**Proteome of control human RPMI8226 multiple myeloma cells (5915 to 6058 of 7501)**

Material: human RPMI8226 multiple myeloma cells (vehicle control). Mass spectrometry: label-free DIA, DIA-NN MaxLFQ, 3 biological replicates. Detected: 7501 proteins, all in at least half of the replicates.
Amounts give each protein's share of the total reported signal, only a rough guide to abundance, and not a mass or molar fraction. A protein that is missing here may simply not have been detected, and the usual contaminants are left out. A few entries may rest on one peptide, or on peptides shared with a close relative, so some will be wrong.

TMBIM6 [P55061]; 5.8 ppm
BAG4 [O95429]; 5.8 ppm
ALDH5A1 [P51649]; 5.8 ppm
AP1G2 [O75843]; 5.8 ppm
PANK3 [Q9H999]; 5.8 ppm
C3 [P01024]; 5.8 ppm
GTPBP8 [Q8N3Z3]; 5.8 ppm
ASB1 [Q9Y576]; 5.8 ppm
ZCCHC10 [Q8TBK6]; 5.8 ppm
THAP12 [O43422]; 5.8 ppm
BBC3 [Q9BXH1]; 5.8 ppm
NPEPL1 [Q8NDH3]; 5.8 ppm
EAPP [Q56P03]; 5.8 ppm
TMEM135 [Q86UB9]; 5.8 ppm
PIGG [Q5H8A4]; 5.8 ppm
UTP23 [Q9BRU9]; 5.8 ppm
ESRRA [P11474]; 5.8 ppm
CHPF [Q8IZ52]; 5.8 ppm
OGFRL1 [Q5TC84]; 5.8 ppm
EXOG [Q9Y2C4]; 5.8 ppm
PDP2 [Q9P2J9]; 5.8 ppm
SUMF1 [Q8NBK3]; 5.8 ppm
SCAP [Q12770]; 5.7 ppm
ITFG1 [Q8TB96]; 5.7 ppm
SPI1 [P17947]; 5.7 ppm
SLC35A1 [P78382]; 5.7 ppm
SCO2 [O43819]; 5.7 ppm
PRR12 [Q9ULL5]; 5.7 ppm
GSE1 [Q14687]; 5.7 ppm
UBA7 [P41226]; 5.7 ppm
FRMD8 [Q9BZ67]; 5.7 ppm
AGAP3 [Q96P47]; 5.7 ppm
MYO7B [Q6PIF6]; 5.7 ppm
ADPRH [P54922]; 5.7 ppm
ANLN [Q9NQW6]; 5.7 ppm
RGP1 [Q92546]; 5.7 ppm
DOK1 [Q99704]; 5.7 ppm
MTURN [Q8N3F0]; 5.7 ppm
BAP1 [Q92560]; 5.7 ppm
BAG3 [O95817]; 5.7 ppm
IFI27L2 [Q9H2X8]; 5.7 ppm
NAA38 [Q9BRA0]; 5.7 ppm
KIF20A [O95235]; 5.6 ppm
WDR47 [O94967]; 5.6 ppm
L1CAM [P32004]; 5.6 ppm
INSR [P06213]; 5.6 ppm
RDH14 [Q9HBH5]; 5.6 ppm
ZMAT2 [Q96NC0]; 5.6 ppm
PAN3 [Q58A45]; 5.6 ppm
NOX1 [Q9Y5S8]; 5.6 ppm
CANT1 [Q8WVQ1]; 5.6 ppm
ELF2 [Q15723]; 5.6 ppm
BCL3 [P20749]; 5.6 ppm
NUDT22 [Q9BRQ3]; 5.6 ppm
SLC16A10 [Q8TF71]; 5.6 ppm
MINK1 [Q8N4C8]; 5.6 ppm
IGF1R [P08069]; 5.6 ppm
HINT3 [Q9NQE9]; 5.6 ppm
CDK13 [Q14004]; 5.6 ppm
CHST12 [Q9NRB3]; 5.6 ppm
CYP27B1 [O15528]; 5.6 ppm
MTG2 [Q9H4K7]; 5.6 ppm
CEP55 [Q53EZ4]; 5.6 ppm
MIF4GD [A9UHW6]; 5.5 ppm
TPRG1L [Q5T0D9]; 5.5 ppm
MAP4K4 [O95819]; 5.5 ppm
SORT1 [Q99523]; 5.5 ppm
LIAT1 [Q6ZQX7]; 5.5 ppm
HERC2 [O95714]; 5.5 ppm
LSM10 [Q969L4]; 5.5 ppm
GPAT4 [Q86UL3]; 5.5 ppm
SLC25A36 [Q96CQ1]; 5.5 ppm
TMEM38B [Q9NVV0]; 5.5 ppm
NCKAP1 [Q9Y2A7]; 5.5 ppm, seen in 2 of 3
MTMR6 [Q9Y217]; 5.5 ppm
SLC9A1 [P19634]; 5.5 ppm
KANSL2 [Q9H9L4]; 5.5 ppm
BICD1 [Q96G01]; 5.5 ppm
FBXO30 [Q8TB52]; 5.5 ppm
MGAT3 [Q09327]; 5.5 ppm
KLHL18 [O94889]; 5.5 ppm
RELCH [Q9P260]; 5.5 ppm
SYNJ1 [O43426]; 5.5 ppm
CPNE8 [Q86YQ8]; 5.5 ppm
KIF16B [Q96L93]; 5.5 ppm
DENND1B [Q6P3S1]; 5.5 ppm
KIAA0319L [Q8IZA0]; 5.5 ppm
RINL [Q6ZS11]; 5.4 ppm
NKD2 [Q969F2]; 5.4 ppm
ADARB1 [P78563]; 5.4 ppm
NCK2 [O43639]; 5.4 ppm
TMEM179B [Q7Z7N9]; 5.4 ppm
AMZ2 [Q86W34]; 5.4 ppm
CX3CR1 [P49238]; 5.4 ppm
GPATCH2 [Q9NW75]; 5.4 ppm
KCNN4 [O15554]; 5.4 ppm
MSL1 [Q68DK7]; 5.4 ppm
DYM [Q7RTS9]; 5.4 ppm
OTUD5 [Q96G74]; 5.4 ppm
TEAD1 [P28347]; 5.4 ppm
NIPA2 [Q8N8Q9]; 5.4 ppm
AFF1 [P51825]; 5.4 ppm
TRMT11 [Q7Z4G4]; 5.4 ppm
GNA12 [Q03113]; 5.4 ppm
FBXL15 [Q9H469]; 5.4 ppm
NEK3 [P51956]; 5.4 ppm
METTL18 [O95568]; 5.4 ppm
RIOX1 [Q9H6W3]; 5.4 ppm
MEF2C [Q06413]; 5.4 ppm
DIAPH3 [Q9NSV4]; 5.4 ppm
IFNAR2 [P48551]; 5.4 ppm
PKNOX1 [P55347]; 5.4 ppm
BICRAL [Q6AI39]; 5.4 ppm
CCNL2 [Q96S94]; 5.4 ppm
SLC20A1 [Q8WUM9]; 5.4 ppm
KDM5A [P29375]; 5.4 ppm
PALS1 [Q8N3R9]; 5.3 ppm
STYX [Q8WUJ0]; 5.3 ppm
MAPK8 [P45983]; 5.3 ppm
NRDE2 [Q9H7Z3]; 5.3 ppm
RFXANK [O14593]; 5.3 ppm
ENDOD1 [O94919]; 5.3 ppm
UXS1 [Q8NBZ7]; 5.3 ppm
IFT20 [Q8IY31]; 5.3 ppm
LHFPL2 [Q6ZUX7]; 5.3 ppm
TMUB2 [Q71RG4]; 5.3 ppm
JMJD8 [Q96S16]; 5.3 ppm
HS2ST1 [Q7LGA3]; 5.3 ppm
ABI2 [Q9NYB9]; 5.3 ppm
ESPL1 [Q14674]; 5.3 ppm
SNX30 [Q5VWJ9]; 5.3 ppm
PTP4A3 [O75365]; 5.3 ppm
TIPIN [Q9BVW5]; 5.3 ppm
PGAP2 [Q9UHJ9]; 5.3 ppm
AP4B1 [Q9Y6B7]; 5.3 ppm
FAM118A [Q9NWS6]; 5.3 ppm
ZNF318 [Q5VUA4]; 5.3 ppm
KANSL3 [Q9P2N6]; 5.2 ppm
PROSER1 [Q86XN7]; 5.2 ppm
DYNLL2 [Q96FJ2]; 5.2 ppm
ANXA8L1 [Q5VT79]; 5.2 ppm, seen in 2 of 3
MED28 [Q9H204]; 5.2 ppm
TAF2 [Q6P1X5]; 5.2 ppm
PARD3 [Q8TEW0]; 5.2 ppm